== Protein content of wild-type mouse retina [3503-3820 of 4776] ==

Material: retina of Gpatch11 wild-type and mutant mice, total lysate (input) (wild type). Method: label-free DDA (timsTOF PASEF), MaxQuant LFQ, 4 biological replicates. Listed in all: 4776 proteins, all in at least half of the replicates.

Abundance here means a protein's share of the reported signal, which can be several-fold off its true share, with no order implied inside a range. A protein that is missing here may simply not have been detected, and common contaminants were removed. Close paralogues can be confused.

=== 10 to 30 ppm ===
Aladin (Aaas); Cholesterol transporter ABCA5 (Abca5); Acyl-coenzyme A thioesterase 8 (Acot8); Malonate--CoA ligase ACSF3, mitochondrial (Acsf3); Disintegrin and metalloproteinase domain-containing protein 10 (Adam10); Adenylate cyclase type 2 (Adcy2); Alkyldihydroxyacetonephosphate synthase, peroxisomal (Agps); A-kinase anchor protein 10, mitochondrial (Akap10); RAC-alpha serine/threonine-protein kinase (Akt1); RAC-gamma serine/threonine-protein kinase (Akt3); Chitobiosyldiphosphodolichol beta-mannosyltransferase (Alg1); Alkaline phosphatase, tissue-nonspecific isozyme (Alpl); Alpha-methylacyl-CoA racemase (Amacr); Aminomethyltransferase, mitochondrial (Amt); Rabankyrin-5 (Ankfy1); Ankyrin repeat domain-containing protein 46 (Ankrd46); Amyloid-beta precursor protein (App); Brefeldin A-inhibited guanine nucleotide-exchange protein 3 (Arfgef3); Rho GTPase-activating protein 26 (Arhgap26); Rho GTPase-activating protein 32 (Arhgap32); Rho GTPase-activating protein 35 (Arhgap35); Rho guanine nucleotide exchange factor 2 (Arhgef2).
Armadillo-like helical domain-containing protein 3 (Armh3); Damage-control phosphatase ARMT1 (Armt1); Arylsulfatase B (Arsb); Arf-GAP with SH3 domain, ANK repeat and PH domain-containing protein 1 (Asap1); Tether containing UBX domain for GLUT4 (Aspscr1); Caytaxin (Atcay); Autophagy protein 5 (Atg5); Probable phospholipid-transporting ATPase IIA (Atp9a); ATP synthase mitochondrial F1 complex assembly factor 1 (Atpaf1); Galactosylgalactosylxylosylprotein 3-beta-glucuronosyltransferase 3 (B3gat3); B-cell receptor-associated protein 29 (Bcap29); Dual E2 ubiquitin-conjugating enzyme/E3 ubiquitin-protein ligase BIRC6 (Birc6); Vesicle transport protein SEC20 (Bnip1); BCL2/adenovirus E1B 19 kDa protein-interacting protein 3 (Bnip3); Serine/threonine-protein kinase B-raf (Braf); Bromodomain-containing protein 4 (Brd4); Carbonic anhydrase 3 (Ca3); Cullin-associated NEDD8-dissociated protein 2 (Cand2); Calcium-regulated heat stable protein 1 (Carhsp1); Coiled-coil domain-containing protein 25 (Ccdc25); Coiled-coil domain-containing protein 43 (Ccdc43); Mitochondrial potassium channel (Ccdc51).
Coiled-coil domain-containing protein 9 (Ccdc9); Vacuolar fusion protein CCZ1 homolog (Ccz1); Cadherin-related family member 1 (Cdhr1); Choline O-acetyltransferase (Chat); Chromodomain-helicase-DNA-binding protein 2 (Chd2); Chromodomain-helicase-DNA-binding protein 7 (Chd7/Chd8); Cholesin (Chlsn); Protein capicua homolog (Cic); Cip1-interacting zinc-finger protein (Ciz1); H(+)/Cl(-) exchange transporter 4 (Clcn4); H(+)/Cl(-) exchange transporter 6 (Clcn6); Claudin domain-containing protein 1 (Cldnd1); Polyribonucleotide 5'-hydroxyl-kinase Clp1 (Clp1); Mitochondrial disaggregase (Clpb); ATP-dependent clpX-like chaperone, mitochondrial (Clpx); UMP-CMP kinase 2, mitochondrial (Cmpk2); Cytochrome c oxidase assembly factor 3 homolog, mitochondrial (Coa3); Conserved oligomeric Golgi complex subunit 7 (Cog7); COMM domain-containing protein 10 (Commd10); COMM domain-containing protein 2 (Commd2); COMM domain-containing protein 7 (Commd7); Cleavage stimulation factor subunit 2 tau variant (Cstf2t).
Melanoma inhibitory activity protein 2 (Ctage5); Cortactin-binding protein 2 (Cttnbp2); CUE domain-containing protein 2 (Cuedc2); Protein CUSTOS (Custos); Homeobox protein cut-like 1 (Cux1); Cytoplasmic FMR1-interacting protein 1 (Cyfip1); Dachshund homolog 1 (Dach1/Dach2); Dystroglycan 1 (Dag1); Small ribosomal subunit protein mS29 (Dap3); DDB1- and CUL4-associated factor 11 (Dcaf11); DDRGK domain-containing protein 1 (Ddrgk1); Decreased expression in renal and prostate cancer protein (Derpc); Dehydrogenase/reductase SDR family member 13 (Dhrs13); Dehydrogenase/reductase SDR family member 4 (Dhrs4); ATP-dependent RNA helicase DHX29 (Dhx29); Pre-mRNA-splicing factor ATP-dependent RNA helicase PRP16 (Dhx38); Zinc finger protein ubi-d4 (Dpf2); Cytoplasmic dynein 2 light intermediate chain 1 (Dync2li1); Transcription factor COE3 (Ebf3/Ebf2/Ebf4); Probable rRNA-processing protein EBP2 (Ebna1bp2); Delta(3,5)-Delta(2,4)-dienoyl-CoA isomerase, mitochondrial (Ech1); Evolutionarily conserved signaling intermediate in Toll pathway, mitochondrial (Ecsit).
Selenocysteine-specific elongation factor (Eefsec); Pikachurin (Egflam); Etoposide-induced protein 2.4 (Ei24); Translation initiation factor eIF2B subunit beta (Eif2b2); Protein phosphatase 1 regulatory subunit 29 (Elfn2); Echinoderm microtubule-associated protein-like 4 (Eml4); Ectonucleoside triphosphate diphosphohydrolase 5 (Entpd5); ERI1 exoribonuclease 3 (Eri3); Endoplasmic reticulum lectin 1 (Erlec1); Estrogen-related receptor gamma (Esrrg); Extended synaptotagmin-2 (Esyt2); Exocyst complex component 1 (Exoc1); Protein FAM91A1 (Fam91a1); Fermitin family homolog 2 (Fermt2); FK506-binding protein 15 (Fkbp15); Formin-binding protein 1 (Fnbp1); Glutamate carboxypeptidase 2 (Folh1); Fibronectin type III and SPRY domain-containing protein 1 (Fsd1); FSD1-like protein (Fsd1l); GA-binding protein subunit beta-1 (Gabpb1); Gamma-aminobutyric acid receptor subunit gamma-2 (Gabrg2); Neutral alpha-glucosidase C (Ganc).
Non-lysosomal glucosylceramidase (Gba2); 2-amino-3-ketobutyrate coenzyme A ligase, mitochondrial (Gcat); Guided entry of tail-anchored proteins factor 1 (Get1); Glutamine--fructose-6-phosphate aminotransferase [isomerizing] 1 (Gfpt1); Glycine dehydrogenase (decarboxylating), mitochondrial (Gldc); Glycolipid transfer protein (Gltp); GMP reductase 1 (Gmpr); Bifunctional UDP-N-acetylglucosamine 2-epimerase/N-acetylmannosamine kinase (Gne); Guanine nucleotide-binding protein-like 3-like protein (Gnl3l); Golgin subfamily A member 5 (Golga5); Golgi SNAP receptor complex member 2 (Gosr2); Gelsolin (Gsn); Glutathione S-transferase kappa 1 (Gstk1); Transcription initiation factor IIA subunit 2 (Gtf2a2); General transcription factor IIE subunit 2 (Gtf2e2); Guanylate cyclase soluble subunit alpha-2 (Gucy1a2); Haloacid dehalogenase-like hydrolase domain-containing protein 3 (Hdhd3); HEAT repeat-containing protein 5B (Heatr5b); E3 ubiquitin-protein ligase HECTD1 (Hectd1); Protein HEXIM1 (Hexim1); High mobility group protein 20A (Hmg20a); High mobility group protein HMGI-C (Hmga2).
Histamine N-methyltransferase (Hnmt); Heparan sulfate 2-O-sulfotransferase 1 (Hs2st1); Heat shock 70 kDa protein 14 (Hspa14); Isoamyl acetate-hydrolyzing esterase 1 homolog (Iah1); Intraflagellar transport protein 25 homolog (Ift25); Ig gamma-2A chain C region secreted form (Igh); Ig gamma-1 chain C region secreted form (Ighg1); Immunoglobulin superfamily member 11 (Igsf11); Scaffold protein ILK (Ilk); 2-hydroxyacyl-CoA lyase 2 (Ilvbl); Junction plakoglobin (Jup); BTB/POZ domain-containing protein KCTD15 (Kctd15); UPF0606 protein KIAA1549 (Kiaa1549); Kinesin-like protein KIF1B (Kif1b); Kinesin light chain 4 (Klc4); Probable leucine--tRNA ligase, mitochondrial (Lars2); Plastin-2 (Lcp1); Inner nuclear membrane protein Man1 (Lemd3); LETM1 domain-containing protein 1 (Letmd1); DNA ligase 3 (Lig3); Lethal(2) giant larvae protein homolog 1 (Llgl1); Leucyl-cystinyl aminopeptidase (Lnpep).
Protein LSM14 homolog B (Lsm14b); ADP-ribose glycohydrolase MACROD1 (Macrod1); Mitotic spindle assembly checkpoint protein MAD1 (Mad1l1); Mitotic spindle assembly checkpoint protein MAD2A (Mad2l1); Alpha-mannosidase 2x (Man2a2); Amine oxidase [flavin-containing] B (Maob); Microtubule-associated serine/threonine-protein kinase 1 (Mast1); MAU2 chromatid cohesion factor homolog (Mau2); Methylcrotonoyl-CoA carboxylase subunit alpha, mitochondrial (Mccc1); Menin (Men1); Mesoderm-specific transcript protein (Mest); RNA N(6)-adenosine-methyltransferase METTL16 (Mettl16); Mitofusin-1 (Mfn1); ATPase MORC2A (Morc2a); Large ribosomal subunit protein bL21m (Mrpl21); Large ribosomal subunit protein uL23m (Mrpl23); Large ribosomal subunit protein mL46 (Mrpl46); Small ribosomal subunit protein mS22 (Mrps22); Small ribosomal subunit protein mS27 (Mrps27); S-methyl-5'-thioadenosine phosphorylase (Mtap); Microtubule cross-linking factor 1 (Mtcl1); Mitochondrial fission regulator 1-like (Mtfr1l).
N-alpha-acetyltransferase 10 (Naa10); RNA cytidine acetyltransferase (Nat10); SH2/SH3 adapter protein Nck1 (Nck1); Nuclear receptor coactivator 1 (Ncoa1); Neuronal calcium sensor 1 (Ncs1); Negative elongation factor E (Nelfe); Cysteine desulfurase (Nfs1); Tumor necrosis factor receptor superfamily member 16 (Ngfr); Nipped-B-like protein (Nipbl); 28S rRNA (cytosine-C(5))-methyltransferase (Nop2); Sterol-4-alpha-carboxylate 3-dehydrogenase, decarboxylating (Nsdhl); Nucleoredoxin-like protein 1 (Nxnl1); Oxysterol-binding protein-related protein 6 (Osbpl6); Serine/threonine-protein kinase PAK 1 (Pak1); Poly(A) polymerase alpha (Papola); Pre-B-cell leukemia transcription factor 1 (Pbx1); Protein-L-isoaspartate O-methyltransferase domain-containing protein 1 (Pcmtd1); cGMP-inhibited 3',5'-cyclic phosphodiesterase 3A (Pde3a); PHD finger protein 14 (Phf14); Phosphatidylinositol 4-kinase type 2-alpha (Pi4k2a); Pleckstrin homology domain-containing family A member 6 (Plekha6); Pleckstrin homology domain-containing family B member 1 (Plekhb1).
Pleckstrin homology domain-containing family O member 2 (Plekho2); Phospholipid phosphatase-related protein type 4 (Plppr4); Arginine/serine-rich protein PNISR (Pnisr); DNA polymerase delta subunit 3 (Pold3); Ppfia1 protein (Ppfia1); Serine/threonine-protein phosphatase 1 regulatory subunit 10 (Ppp1r10); Protein phosphatase 1 regulatory subunit 12A (Ppp1r12a); Neurabin-1 (Ppp1r9a); Lysosomal thioesterase PPT2 (Ppt2); Protein kinase C iota type (Prkci); Prolyl-tRNA synthetase associated domain-containing protein 1 (Prorsd1); Inactive tyrosine-protein kinase 7 (Ptk7); Protein tyrosine phosphatase type IVA 3 (Ptp4a3); Phosphatidylglycerophosphatase and protein-tyrosine phosphatase 1 (Ptpmt1); Tyrosine-protein phosphatase non-receptor type 1 (Ptpn1); Receptor-type tyrosine-protein phosphatase kappa (Ptprk); Paxillin (Pxn); KH domain-containing RNA-binding protein QKI (Qki); Queuine tRNA-ribosyltransferase accessory subunit 2 (Qtrt2); Ras-related protein Rab-12 (Rab12); Rab3 GTPase-activating protein catalytic subunit (Rab3gap1); Rab-3A-interacting protein (Rab3ip).
Ras-specific guanine nucleotide-releasing factor 2 (Rasgrf2); Ribonucleoprotein PTB-binding 1 (Raver1); RNA-binding protein with multiple splicing (Rbpms); Receptor expression-enhancing protein 1 (Reep1); Reticulophagy regulator 2 (Retreg2); Replication factor C subunit 4 (Rfc4); E3 ubiquitin-protein ligase RNF170 (Rnf170); E3 ubiquitin-protein ligase Rnf220 (Rnf220); RNA polymerase II-associated protein 3 (Rpap3); Ribonuclease P protein subunit p30 (Rpp30); Ras-related protein R-Ras2 (Rras2); Ribosomal RNA-processing protein 8 (Rrp8); Ribosome biogenesis regulatory protein homolog (Rrs1); Remodeling and spacing factor 1 (Rsf1); Reticulon-4 receptor-like 2 (Rtn4rl2); RUN and FYVE domain-containing protein 1 (Rufy1); RUN domain-containing protein 3A (Rundc3a); Protein SAAL1 (Saal1); Histone deacetylase complex subunit SAP30L (Sap30l); Myotubularin-related protein 5 (Sbf1); SR-related CTD-associated factor 11 (Scaf11); Secretogranin-2 (Scg2).
Stromal cell-derived factor 2-like protein 1 (Sdf2l1); Protein transport protein Sec23B (Sec23b); Protein transport protein Sec24A (Sec24a); Protein transport protein Sec61 subunit alpha isoform 2 (Sec61a2); Serine incorporator 1 (Serinc1); SH2B adapter protein 1 (Sh2b1); E3 ubiquitin-protein ligase SHPRH (Shprh); Superkiller complex protein 2 (Skic2); Neutral amino acid transporter A (Slc1a4); Mitochondrial outer membrane protein SLC25A46 (Slc25a46); Equilibrative nucleoside transporter 2 (Slc29a2); Slc35a4; High affinity choline transporter 1 (Slc5a7); Sodium/calcium exchanger 3 (Slc8a3); Structural maintenance of chromosomes protein 1B (Smc1b); Alpha-1-syntrophin (Snta1); Sorting nexin-4 (Snx4); Sorbin and SH3 domain-containing protein 1 (Sorbs1); VPS10 domain-containing receptor SorCS1 (sorCS1); Signal peptidase complex subunit 3 (Spcs3); A-kinase anchor protein SPHKAP (Sphkap); SPRY domain-containing protein 4 (Spryd4).
Snf2-related CREBBP activator protein (Srcap); STAM-binding protein (Stambp); Signal transducer and activator of transcription 3 (Stat3); Syntaxin-binding protein 3 (Stxbp3); Syntaxin-binding protein 6 (Stxbp6); SUN domain-containing protein 1 (Sun1); Synaptotagmin-6 (Syt6); Synaptotagmin-7 (Syt7); Transcription initiation factor TFIID subunit 9 (Taf9); Deoxyribonuclease TATDN1 (Tatdn1); TBC1 domain family member 17 (Tbc1d17); Serine/threonine-protein kinase TBK1 (Tbk1); TATA-box-binding protein (Tbp/Tbpl2); Testis-expressed protein 264 homolog (Tex264); Threonine synthase-like 1 (Thnsl1); Mitochondrial import inner membrane translocase subunit Tim29 (Timm29); Transducin-like enhancer protein 3 (Tle3); Putative divalent cation/proton antiporter TMEM165 (Tmem165); Meckelin (Tmem67); Transmembrane protein 87A (Tmem87a); Trafficking protein particle complex subunit 10 (Trappc10); Transformation/transcription domain-associated protein (Trrap).
Hamartin (Tsc1); Thiosulfate sulfurtransferase (Tst); Tetratricopeptide repeat protein 33 (Ttc33); Tetratricopeptide repeat protein 38 (Ttc38); Tubulin gamma-1 chain (Tubg1/Tubg2); Twinfilin-2 (Twf2); Thioredoxin reductase 2, mitochondrial (Txnrd2); Ubiquitin-associated protein 2 (Ubap2); Ubiquitin-protein ligase E3C (Ube3c); Ubiquitin-like protein 7 (Ubl7); Upstream-binding protein 1 (Ubp1); E3 ubiquitin-protein ligase UBR5 (Ubr5); Regulator of nonsense transcripts 2 (Upf2); Vesicle-associated membrane protein 7 (Vamp7); Vacuolar protein sorting-associated protein 18 homolog (Vps18); Vacuolar protein sorting-associated protein 33A (Vps33a); Syndetin (Vps50); WASH complex subunit 2 (Washc2); WASH complex subunit 3 (Washc3); Actin nucleation-promoting factor WASL (Wasl); WD repeat-containing protein 20 (Wdr20); WD repeat-containing protein 41 (Wdr41).
WD repeat-containing protein 44 (Wdr44); WW domain-containing oxidoreductase (Wwox); YEATS domain-containing protein 4 (Yeats4); Protein archease (Zbtb8os); Zinc finger C3HC-type protein 1 (Zc3hc1); Zinc finger protein 37 (Zfp37); Zinc finger protein 444 (Zfp444); E3 ubiquitin-protein ligase ZFP91 (Zfp91); Zinc finger protein-like 1 (Zfpl1); Zinc finger MYM-type protein 2 (Zmym2).